## Homo sapiens FBXO27 (F-box only protein 27)

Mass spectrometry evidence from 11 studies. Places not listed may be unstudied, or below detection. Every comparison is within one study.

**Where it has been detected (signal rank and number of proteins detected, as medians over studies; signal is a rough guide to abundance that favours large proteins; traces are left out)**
  2-cell embryo	rank 2600 of 6100 (1 study)
  germinal vesicle oocytes	rank 2600 of 6000 (1 study)
  SW1463 cells	rank 3200 of 8600 (1 study)
  NCI-H2030 cells	rank 3800 of 7900 (1 study)
  PANC-1 cells	rank 4100 of 6600 (3 studies, 2700 to 5100)

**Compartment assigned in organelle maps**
  endoplasmic reticulum	iNeurons

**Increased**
  squamous cell carcinoma vs adenocarcinoma [early-stage non-small cell lung cancer tumours]: 1.8-fold (n=32)
  RMC-7977 (168 h) vs DMSO [human PANC-1 pancreatic cancer cells]: 3.7-fold (n=3)
  10 µM TCBPA vs DMSO (4 days) [in vitro differentiated human SGBS adipocytes]: 2.3-fold (n=4)
  10 µM TBBPA vs DMSO (8 days) [in vitro differentiated human SGBS adipocytes]: 2-fold (n=4)
  10 µM TBBPS vs DMSO (8 days) [in vitro differentiated human SGBS adipocytes]: 1.9-fold (n=4)
  10 µM TCBPA vs DMSO (8 days) [in vitro differentiated human SGBS adipocytes]: 2-fold (n=4)
  differentiation for 10 days vs undifferentiated, wild type [human SH-SY5Y neuroblastoma cells]: quantified only in WT differentiated 10 (n=3)